Title: Xenopus tropicalis Peroxiredoxin-6 (prdx6)

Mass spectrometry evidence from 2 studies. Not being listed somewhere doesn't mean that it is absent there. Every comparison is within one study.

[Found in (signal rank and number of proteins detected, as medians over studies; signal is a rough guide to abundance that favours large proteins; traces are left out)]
- embryo: no. 150 of 1900 (1 study)
- back skin: no. 220 of 2100 (1 study)
- toe tip: no. 250 of 2300 (1 study)
- toe tip with claw: no. 390 of 2100 (1 study)

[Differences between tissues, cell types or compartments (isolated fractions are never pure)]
- Xenopus tropicalis; clawed inner toe tips vs back skin: 2-fold lower (n=3)